BioID neighbours of a dsRNA-binding-deficient ADAR1 p150 mutant versus GFP in interferon-treated human 293 cells

ADAR1 edits adenosine to inosine in double-stranded RNA. Its interferon-inducible p150 isoform acts mainly in the cytoplasm, where it keeps the cell's own dsRNA from triggering innate immune sensors. In this experiment, a p150 carrying EAA substitutions in its dsRNA-binding domains, which prevent it from binding dsRNA, was fused to the biotin ligase BirA and expressed in human Flp-In T-REx 293 cells. Cells were treated with interferon alpha 2a, and the biotinylated neighbours were captured on streptavidin and compared with a BirA-GFP control given the same treatment.

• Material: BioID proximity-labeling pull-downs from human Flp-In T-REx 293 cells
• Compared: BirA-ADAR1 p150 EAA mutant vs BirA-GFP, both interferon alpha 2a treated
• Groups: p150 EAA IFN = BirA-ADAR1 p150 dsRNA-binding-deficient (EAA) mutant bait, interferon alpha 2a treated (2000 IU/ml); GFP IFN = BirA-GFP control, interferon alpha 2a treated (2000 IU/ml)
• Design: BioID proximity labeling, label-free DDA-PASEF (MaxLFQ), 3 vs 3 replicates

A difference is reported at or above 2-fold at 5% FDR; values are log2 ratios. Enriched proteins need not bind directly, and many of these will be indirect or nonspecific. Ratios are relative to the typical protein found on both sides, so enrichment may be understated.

Of 482 proteins tested, 103 were enriched.

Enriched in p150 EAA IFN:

| gene name | accession | protein | log2 fold change | same direction in |
| --- | --- | --- | --- | --- |
| LSM14A | Q8ND56 | Protein LSM14 homolog A | +2.3 | 3/3 |
| EIF4ENIF1 | Q9NRA8 | Eukaryotic translation initiation factor 4E transporter | +2.0 | 3/3 |
| CSDE1 | O75534 | Cold shock domain-containing protein E1 | +2.0 | 3/3 |
| DVL2 | O14641 | Segment polarity protein dishevelled homolog DVL-2 | +1.8 | 3/3 |
| UBAP2L | Q14157 | Ubiquitin-associated protein 2-like | +1.8 | 3/3 |
| DHX9 | Q08211 | ATP-dependent RNA helicase A | +1.6 | 3/3 |
| TNRC6B | Q9UPQ9 | Trinucleotide repeat-containing gene 6B protein | +1.5 | 3/3 |
| PRRC2A | P48634 | Protein PRRC2A | +1.4 | 3/3 |
| SEC16A | O15027 | Protein transport protein Sec16A | +1.4 | 3/3 |
| SLC25A5 | P05141 | ADP/ATP translocase 2 | +1.4 | 3/3 |
| PIH1D1 | Q9NWS0 | PIH1 domain-containing protein 1 | +1.3 | 3/3 |
| IPO7 | O95373 | Importin-7 | +1.3 | 3/3 |
| STAU1 | O95793 | Double-stranded RNA-binding protein Staufen homolog 1 | +1.3 | 3/3 |
| PCBP2 | Q15366 | Poly(rC)-binding protein 2 | +1.2 | 3/3 |
| HSPA1A | P0DMV8 | Heat shock 70 kDa protein 1A | +1.2 | 3/3 |
| ANKHD1 | Q8IWZ3 | Ankyrin repeat and KH domain-containing protein 1 | +1.2 | 3/3 |
| UBAP2 | Q5T6F2 | Ubiquitin-associated protein 2 | +1.2 | 3/3 |
| PABPC4 | Q13310 | Polyadenylate-binding protein 4 | +1.1 | 3/3 |
| GIGYF2 | Q6Y7W6 | GRB10-interacting GYF protein 2 | +1.1 | 3/3 |
| DDX3X | O00571 | ATP-dependent RNA helicase DDX3X | +1.1 | 3/3 |
| PCBP1 | Q15365 | Poly(rC)-binding protein 1 | +1.1 | 3/3 |
| ZC3HAV1 | Q7Z2W4 | Zinc finger CCCH-type antiviral protein 1 | +1.1 | 3/3 |
| PRMT1 | Q99873 | Protein arginine N-methyltransferase 1 | +1.1 | 3/3 |
| PRRC2B | Q5JSZ5 | Protein PRRC2B | +1.0 | 3/3 |
| PPP6R3 | Q5H9R7 | Serine/threonine-protein phosphatase 6 regulatory subunit 3 | +1.0 | 3/3 |
| STRAP | Q9Y3F4 | Serine-threonine kinase receptor-associated protein | +1.0 | 3/3 |
| PRRC2C | Q9Y520 | Protein PRRC2C | +1.0 | 3/3 |
| RANBP2 | P49792 | E3 SUMO-protein ligase RanBP2 | +1.0 | 3/3 |

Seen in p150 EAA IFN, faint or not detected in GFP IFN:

| gene | accession | description | replicates detected |
| --- | --- | --- | --- |
| ADAR | P55265 | Double-stranded RNA-specific adenosine deaminase | 3/3 |
| FUBP3 | Q96I24 | Far upstream element-binding protein 3 | 3/3 |
| IGF2BP2 | Q9Y6M1 | Insulin-like growth factor 2 mRNA-binding protein 2 | 3/3 |
| RBMS1 | P29558 | RNA-binding motif, single-stranded-interacting protein 1 | 3/3 |
| KANK2 | Q63ZY3 | KN motif and ankyrin repeat domain-containing protein 2 | 3/3 |
| FAM120A | Q9NZB2 | Constitutive coactivator of PPAR-gamma-like protein 1 | 3/3 |
| SYNCRIP | O60506 | Heterogeneous nuclear ribonucleoprotein Q | 3/3 |
| YTHDF2 | Q9Y5A9 | YTH domain-containing family protein 2 | 3/3 |
| LARP4B | Q92615 | La-related protein 4B | 3/3 |
| NIN | Q8N4C6 | Ninein | 3/3 |
| CEP85 | Q6P2H3 | Centrosomal protein of 85 kDa | 3/3 |
| YTHDF3 | Q7Z739 | YTH domain-containing family protein 3 | 3/3 |
| DVL3 | Q92997 | Segment polarity protein dishevelled homolog DVL-3 | 3/3 |
| TFCP2 | Q12800 | Alpha-globin transcription factor CP2 | 3/3 |
| TNRC6A | Q8NDV7 | Trinucleotide repeat-containing gene 6A protein | 3/3 |
| IGF2BP1 | Q9NZI8 | Insulin-like growth factor 2 mRNA-binding protein 1 | 3/3 |
| PUM1 | Q14671 | Pumilio homolog 1 | 3/3 |
| ATXN2 | Q99700 | Ataxin-2 | 3/3 |
| UPF1 | Q92900 | Regulator of nonsense transcripts 1 | 3/3 |
| NEDD1 | Q8NHV4 | Protein NEDD1 | 3/3 |
| TP53 | P04637 | Cellular tumor antigen p53 | 3/3 |
| RBBP7 | Q16576 | Histone-binding protein RBBP7 | 3/3 |
| TRIM25 | Q14258 | E3 ubiquitin/ISG15 ligase TRIM25 | 3/3 |
| PRPF8 | Q6P2Q9 | Pre-mRNA-processing-splicing factor 8 | 3/3 |
| NUP37 | Q8NFH4 | Nucleoporin Nup37 | 3/3 |
| LIMD1 | Q9UGP4 | LIM domain-containing protein 1 | 3/3 |
| FXR2 | P51116 | RNA-binding protein FXR2 | 3/3 |
| MEX3A | A1L020 | RNA-binding protein MEX3A | 3/3 |
| SLC25A6 | P12236 | ADP/ATP translocase 3 | 3/3 |
| STAU2 | Q9NUL3 | Double-stranded RNA-binding protein Staufen homolog 2 | 3/3 |
| SUB1 | P53999 | Activated RNA polymerase II transcriptional coactivator p15 | 3/3 |
| APC | P25054 | Adenomatous polyposis coli protein | 3/3 |
| PFAS | O15067 | Phosphoribosylformylglycinamidine synthase | 3/3 |
| RC3H1 | Q5TC82 | Roquin-1 | 3/3 |
| RPL3 | P39023 | Large ribosomal subunit protein uL3 | 3/3 |
| PABPC1 | P11940 | Polyadenylate-binding protein 1 | 3/3 |
| HNRNPR | O43390 | Heterogeneous nuclear ribonucleoprotein R | 3/3 |
| KIF14 | Q15058 | Kinesin-like protein KIF14 | 3/3 |
| COPA | P53621 | Coatomer subunit alpha | 3/3 |
| PPP6R1 | Q9UPN7 | Serine/threonine-protein phosphatase 6 regulatory subunit 1 | 3/3 |
| ZFR | Q96KR1 | Zinc finger RNA-binding protein | 3/3 |
| RIOK1 | Q9BRS2 | Serine/threonine-protein kinase RIO1 | 3/3 |
| DHX30 | Q7L2E3 | ATP-dependent RNA helicase DHX30 | 3/3 |
| LARP4 | Q71RC2 | La-related protein 4 | 3/3 |
| TUT4 | Q5TAX3 | Terminal uridylyltransferase 4 | 3/3 |
| HDAC1 | Q13547 | Histone deacetylase 1 | 3/3 |
| MCM3 | P25205 | DNA replication licensing factor MCM3 | 3/3 |
| ENTR1 | Q96C92 | Endosome-associated-trafficking regulator 1 | 3/3 |
| TDRD3 | Q9H7E2 | Tudor domain-containing protein 3 | 3/3 |
| ILF3 | Q12906 | Interleukin enhancer-binding factor 3 | 3/3 |
| BRAP | Q7Z569 | BRCA1-associated protein | 3/3 |
| HSPH1 | Q92598 | Heat shock protein 105 kDa | 3/3 |
| AKAP17A | Q02040 | A-kinase anchor protein 17A | 3/3 |
| MAPRE1 | Q15691 | Microtubule-associated protein RP/EB family member 1 | 3/3 |
| ALMS1 | Q8TCU4 | Centrosome-associated protein ALMS1 | 3/3 |
| HNRNPA3 | P51991 | Heterogeneous nuclear ribonucleoprotein A3 | 3/3 |
| KRT19 | P08727 | Keratin, type I cytoskeletal 19 | 3/3 |
| HADHA | P40939 | Trifunctional enzyme subunit alpha, mitochondrial | 3/3 |
| NUP88 | Q99567 | Nuclear pore complex protein Nup88 | 3/3 |
| BUB3 | O43684 | Mitotic checkpoint protein BUB3 | 3/3 |
| PRUNE1 | Q86TP1 | Exopolyphosphatase PRUNE1 | 3/3 |
| YTHDF1 | Q9BYJ9 | YTH domain-containing family protein 1 | 3/3 |
| ATG2B | Q96BY7 | Autophagy-related protein 2 homolog B | 3/3 |
| EPPK1 | P58107 | Epiplakin | 3/3 |
| HBS1L | Q9Y450 | HBS1-like protein | 3/3 |
| RC3H2 | Q9HBD1 | Roquin-2 | 3/3 |
| STIP1 | P31948 | Stress-induced-phosphoprotein 1 | 3/3 |
| NUP107 | P57740 | Nuclear pore complex protein Nup107 | 3/3 |
| PDLIM7 | Q9NR12 | PDZ and LIM domain protein 7 | 3/3 |
| NACA | E9PAV3 | Nascent polypeptide-associated complex subunit alpha, muscle-specific form | 3/3 |
| CLUH | O75153 | Clustered mitochondria protein homolog | 3/3 |
| ELAVL1 | Q15717 | ELAV-like protein 1 | 3/3 |
| RPS9 | P46781 | Small ribosomal subunit protein uS4 | 3/3 |
| CEP192 | Q8TEP8 | Centrosomal protein of 192 kDa | 3/3 |
| CNOT1 | A5YKK6 | CCR4-NOT transcription complex subunit 1 | 3/3 |

Even without dsRNA binding, the mutant bait labels cytoplasmic RNA-regulatory proteins, including LSM14A, EIF4ENIF1, TNRC6B, CSDE1, UBAP2L, STAU1 and the m6A readers YTHDF2 and YTHDF3. A second group of neighbours comes from Wnt signalling and centrosomes (DVL2, DVL3, APC, NIN, CEP85). The interferon-induced antiviral protein ZC3HAV1 is also enriched.